Title: Plasmodium falciparum PF3D7_1142100 (J domain-containing protein)

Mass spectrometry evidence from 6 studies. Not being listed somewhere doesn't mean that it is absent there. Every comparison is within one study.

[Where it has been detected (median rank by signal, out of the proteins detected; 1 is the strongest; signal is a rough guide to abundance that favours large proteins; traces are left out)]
- gametocytes  #580 of 4300 (1 study)
- cultured cells  #1100 of 3800 (2 studies)
- cultured cells (Plasmodium falciparum with Homo sapiens)  #970 of 2500 (1 study)
- asexual blood stage (Plasmodium falciparum with Homo sapiens)  #1800 of 5900 (1 study)

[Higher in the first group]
- Plasmodium falciparum parasites in cultured human red blood cells, whole cell lysate; GID1 knockout vs wild type: 1.5x (n=5)
- Plasmodium falciparum parasites in cultured human red blood cells, whole cell lysate; GID2 knockout vs wild type: 1.9x (n=5)

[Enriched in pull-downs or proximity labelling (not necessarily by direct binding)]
- streptavidin pull-downs from Plasmodium falciparum PfPhIL1-BirA-GFP blood-stage parasites vs streptavidin pull-downs from Plasmodium falciparum 3D7 blood-stage parasites; PhIL1-BirA-GFP with biotin vs wild-type 3D7 with biotin: 5.7x (n=2)
- streptavidin pull-downs from Plasmodium falciparum 3D7-iGP stage III gametocytes grown in human erythrocytes; SPM3-BirA*-GFP pull-down vs parental control pull-down: 4.4x (n=3)